Cell division cycle protein 48 homologue, putative (PF3D7_0619400), Plasmodium falciparum

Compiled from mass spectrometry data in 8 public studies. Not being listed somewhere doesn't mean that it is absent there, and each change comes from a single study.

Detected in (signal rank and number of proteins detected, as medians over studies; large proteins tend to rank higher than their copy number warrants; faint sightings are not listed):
- gametocytes | #69 of 4300 (1 study)
- cultured cells | #63 of 3500 (3 studies, 57 to 110)
- stage V gametocytes | #63 of 2300 (1 study)
- cultured cells (Plasmodium falciparum with Homo sapiens) | #110 of 2500 (1 study)
- asexual blood stage (Plasmodium falciparum with Homo sapiens) | #160 of 5900 (1 study)

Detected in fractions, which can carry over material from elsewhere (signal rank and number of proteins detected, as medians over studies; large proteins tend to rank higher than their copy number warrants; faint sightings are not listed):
- gametocytes, 45-60% sucrose fraction | #220 of 1700 (1 study)
- gametocytes, 35-45% sucrose fraction | #250 of 1700 (1 study)
- gametocytes, 25-35% sucrose fraction | #340 of 1600 (1 study)

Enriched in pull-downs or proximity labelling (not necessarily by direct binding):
- GFP-trap pull-downs from nuclear extract of mixed-stage asexual Plasmodium falciparum 3D7 parasites; PF3D7_1451200-GFP pull-down vs control beads: 4.3-fold (n=4)
- anti-HA pull-downs from nuclear extract of mixed-stage asexual Plasmodium falciparum 3D7 parasites; BDP2-HA pull-down vs control beads: 15-fold (n=4)